GET3 – ATPase GET3 in Bos taurus [A5PJI5]

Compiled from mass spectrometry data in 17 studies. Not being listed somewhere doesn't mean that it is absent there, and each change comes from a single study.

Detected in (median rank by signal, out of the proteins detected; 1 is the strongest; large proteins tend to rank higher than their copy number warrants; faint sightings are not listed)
• granulosa cells — no. 450 of 4100 (1 study)
• liver — no. 310 of 720 (1 study)
• submandibular gland — no. 820 of 3100 (1 study)
• arcuate nucleus — no. 1000 of 4300 (1 study)
• testis — no. 1100 of 4400 (1 study)
• kidney — no. 1200 of 5200 (1 study)
• rumen epithelium — no. 1100 of 3000 (1 study)
• anterior pituitary — no. 1200 of 3800 (1 study)
• corpus luteum — no. 850 of 1700 (1 study)
• skeletal muscle — no. 650 of 940 (1 study)
• cumulus cells — no. 990 of 2100 (1 study)
• MDBK cells — no. 1300 of 3100 (1 study)
• MDBK cells (Bos taurus with Caprine alphaherpesvirus 1) — no. 1400 of 3100 (1 study)
• blastocyst — no. 1300 of 2200 (2 studies, 1100 to 1500)

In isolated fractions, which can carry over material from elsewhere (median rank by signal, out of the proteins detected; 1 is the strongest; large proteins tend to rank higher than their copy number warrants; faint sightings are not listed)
• ovarian medulla, decellularized extracellular matrix — no. 470 of 2200 (1 study)

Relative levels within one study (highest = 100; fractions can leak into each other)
• ovarian medulla decellularized extracellular matrix 100, ovarian cortex decellularized extracellular matrix 75, oviduct decellularized extracellular matrix 55, endometrium decellularized extracellular matrix 49

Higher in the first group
• heat inactivation after EV depletion vs no heat inactivation — small extracellular vesicles isolated by ultracentrifugation from foetal bovine serum — 2.3× (n=3)
• heat inactivation after EV depletion vs heat inactivation before EV depletion — small extracellular vesicles isolated by ultracentrifugation from foetal bovine serum — 1.8× (n=3)

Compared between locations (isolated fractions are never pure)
• outer cortex region 2 vs inner cortex — insoluble fraction of lens cortex fiber cells from bovine lenses — 1.7× higher (n=4)